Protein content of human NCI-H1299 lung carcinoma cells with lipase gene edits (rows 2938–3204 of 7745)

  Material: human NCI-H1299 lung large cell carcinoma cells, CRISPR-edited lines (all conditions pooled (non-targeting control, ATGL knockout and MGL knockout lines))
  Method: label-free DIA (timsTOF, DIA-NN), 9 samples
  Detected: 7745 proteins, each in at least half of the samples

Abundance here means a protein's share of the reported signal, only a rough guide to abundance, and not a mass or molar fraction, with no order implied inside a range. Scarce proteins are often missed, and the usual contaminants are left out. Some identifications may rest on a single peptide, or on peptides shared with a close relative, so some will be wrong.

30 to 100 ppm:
AAGAB [Q6PD74]; AAMDC [Q9H7C9]; AAMP [Q13685]; ABHD14B [Q96IU4]; ACSL1 [P33121]; ADAM9 [Q13443]; AGFG1 [P52594]; AGO2 [Q9UKV8]; AGPAT1 [Q99943]; AKAP8L [Q9ULX6]; AP1S2 [P56377]; APOBEC3C [Q9NRW3]; AQR [O60306]; ARF5 [P84085]; ARHGAP18 [Q8N392]; ARL8B [Q9NVJ2]; ARMC8 [Q8IUR7]; ARMT1 [Q9H993]; ASF1B [Q9NVP2]; ATR [Q13535]; BICD2 [Q8TD16]; BOLA1 [Q9Y3E2]; BPNT2 [Q9NX62]; BRD9 [Q9H8M2].
BTN2A1 [Q7KYR7]; C19orf53 [Q9UNZ5]; C5orf22 [Q49AR2]; CA13 [Q8N1Q1]; CA2 [P00918]; CALCOCO2 [Q13137]; CBFB [Q13951]; CBL [P22681]; CCDC12 [Q8WUD4]; CCDC50 [Q8IVM0]; CDC26 [Q8NHZ8]; CDC40 [O60508]; CDCP1 [Q9H5V8]; CDIPT [O14735]; CDK4 [P11802]; CDK5 [Q00535]; CDK7 [P50613]; CEP170 [Q5SW79]; CEP192 [Q8TEP8]; CEP85 [Q6P2H3]; CHEK1 [O14757]; CHMP2A [O43633]; CIP2A [Q8TCG1]; CIT [O14578].
CKS2 [P33552]; CLPB [Q9H078]; CLSPN [Q9HAW4]; CNOT9 [Q92600]; CNP [P09543]; COG7 [P83436]; COMMD9 [Q9P000]; CSTF1 [Q05048]; CUL5 [Q93034]; CYB5A [P00167]; DAGLB [Q8NCG7]; DCAF16 [Q9NXF7]; DCBLD2 [Q96PD2]; DCTN6 [O00399]; DDX52 [Q9Y2R4]; DENND4C [Q5VZ89]; DHX29 [Q7Z478]; DHX37 [Q8IY37]; DHX57 [Q6P158]; DIAPH3 [Q9NSV4]; DNAJB12 [Q9NXW2]; DNAJC11 [Q9NVH1]; DNAJC21 [Q5F1R6]; DNASE2 [O00115].
DNTTIP2 [Q5QJE6]; DOCK7 [Q96N67]; DPCD [Q9BVM2]; DPYD [Q12882]; DYNC2H1 [Q8NCM8]; DYNLT1 [P63172]; ELP2 [Q6IA86]; EPHX1 [P07099]; EPS8 [Q12929]; ERAL1 [O75616]; ERI1 [Q8IV48]; FAM241A [Q8N8J7]; FANCI [Q9NVI1]; FDXR [P22570]; FKBP15 [Q5T1M5]; FNBP1 [Q96RU3]; FTO [Q9C0B1]; FYTTD1 [Q96QD9]; GABPA [Q06546]; GCDH [Q92947]; GEMIN6 [Q8WXD5]; GINS2 [Q9Y248]; GIT1 [Q9Y2X7]; GOLGA2 [Q08379].
GSK3A [P49840]; GSPT2 [Q8IYD1]; GTF2H2C [Q6P1K8]; GTPBP1 [O00178]; HABP4 [Q5JVS0]; HAX1 [O00165]; HEXIM1 [O94992]; HMBS [P08397]; HPDL [Q96IR7]; HPF1 [Q9NWY4]; HYPK [Q9NX55]; INTS1 [Q8N201]; INTS13 [Q9NVM9]; INTS3 [Q68E01]; IRAK4 [Q9NWZ3]; KIF1B [O60333]; KIF21A [Q7Z4S6]; KIFC1 [Q9BW19]; LANCL2 [Q9NS86]; LARP7 [Q4G0J3]; LEMD3 [Q9Y2U8]; LGMN [Q99538]; LSS [P48449]; LUZP1 [Q86V48].
MAGED1 [Q9Y5V3]; MAPKAPK5 [Q8IW41]; MARCKSL1 [P49006]; MARK3 [P27448]; MBD3 [O95983]; MBLAC2 [Q68D91]; MCFD2 [Q8NI22]; MED15 [Q96RN5]; MGAT2 [Q10469]; MICAL1 [Q8TDZ2]; MICB [Q29980]; MPC2 [O95563]; MPDZ [O75970]; MRPL10 [Q7Z7H8]; MRPL2 [Q5T653]; MRPS30 [Q9NP92]; MT-ND2 [P03891]; MT-ND3 [P03897]; MTHFS [P49914]; MTMR6 [Q9Y217]; MTPAP [Q9NVV4]; MYL1/MYL3 [P05976]; NCAPG2 [Q86XI2]; NCBP2AS2 [Q69YL0].
NCK1 [P16333]; NDOR1 [Q9UHB4]; NEK9 [Q8TD19]; NEMP1 [O14524]; NFIC [P08651]; NFKBIB [Q15653]; NFS1 [Q9Y697]; NFYC [Q13952]; NGDN [Q8NEJ9]; NIPSNAP2 [O75323]; NOSIP [Q9Y314]; NSUN4 [Q96CB9]; NUDT16L1 [Q9BRJ7]; NUP35 [Q8NFH5]; OGFOD1 [Q8N543]; ORC3 [Q9UBD5]; OSBPL8 [Q9BZF1]; OSBPL9 [Q96SU4]; OSGEP [Q9NPF4]; P4HA1 [P13674]; PAXBP1 [Q9Y5B6]; PC [P11498]; PCK2 [Q16822]; PDE6D [O43924].
PDPR [Q8NCN5]; PDZD11 [Q5EBL8]; PEX11B [O96011]; PHIP [Q8WWQ0]; PHYKPL [Q8IUZ5]; PLD2 [O14939]; POLD3 [Q15054]; POLR1B [Q9H9Y6]; POLR3C [Q9BUI4]; POLR3G [O15318]; POP4 [O95707]; PPIC [P45877]; PPP1R2 [P41236]; PPP1R9B [Q96SB3]; PPP6R1 [Q9UPN7]; PTBP3 [O95758]; PTGES2 [Q9H7Z7]; QSOX1 [O00391]; RAB4A [P20338]; RAB9A [P51151]; RABGEF1 [Q9UJ41]; RB1 [P06400]; RDH13 [Q8NBN7]; RING1 [Q06587].
RIOK1 [Q9BRS2]; RIOK2 [Q9BVS4]; RNF113A [O15541]; RNF214 [Q8ND24]; RPP30 [P78346]; RPRD2 [Q5VT52]; RPS6KA4 [O75676]; RRM2B [Q7LG56]; SCAF11 [Q99590]; SDAD1 [Q9NVU7]; SEC23A [Q15436]; SELENOF [O60613]; SELENOT [P62341]; SERPINB9 [P50453]; SIRT5 [Q9NXA8]; SLC25A19 [Q9HC21]; SLC30A1 [Q9Y6M5]; SMAP2 [Q8WU79]; SMARCAD1 [Q9H4L7]; SMG9 [Q9H0W8]; SNAP23 [O00161]; SNTB2 [Q13425]; SPAG1 [Q07617]; SPART [Q8N0X7].
SPRYD4 [Q8WW59]; SRBD1 [Q8N5C6]; SRCAP [Q6ZRS2]; SRPK2 [P78362]; STAG2 [Q8N3U4]; STRN [O43815]; STX5 [Q13190]; SUZ12 [Q15022]; SWAP70 [Q9UH65]; TAF15 [Q92804]; TAP2 [Q03519]; TBC1D23 [Q9NUY8]; TDRD12 [Q587J7]; TFIP11 [Q9UBB9]; THBS1 [P07996]; THOC5 [Q13769]; TIA1 [P31483]; TIGAR [Q9NQ88]; TIMM10 [P62072]; TIMM8B [Q9Y5J9]; TKFC [Q3LXA3]; TMED8 [Q6PL24]; TMEM263 [Q8WUH6]; TMUB1 [Q9BVT8].
TNPO2 [O14787]; TOR1AIP2 [Q8NFQ8]; TOR1B [O14657]; TP53I3 [Q53FA7]; TRAPPC4 [Q9Y296]; TRIO [O75962]; TRIP11 [Q15643]; TTI2 [Q6NXR4]; UBE2H [P62256]; UBE2Q1 [Q7Z7E8]; UBL7 [Q96S82]; UBXN7 [O94888]; UFC1 [Q9Y3C8]; URB1 [O60287]; URI1 [O94763]; USP24 [Q9UPU5]; VIRMA [Q69YN4]; VPS11 [Q9H270]; WDR3 [Q9UNX4]; WDR62 [O43379]; WLS [Q5T9L3]; WRAP53 [Q9BUR4]; XPO7 [Q9UIA9]; XRCC4 [Q13426].
XRN1 [Q8IZH2]; YBEY [P58557]; ZC3H18 [Q86VM9].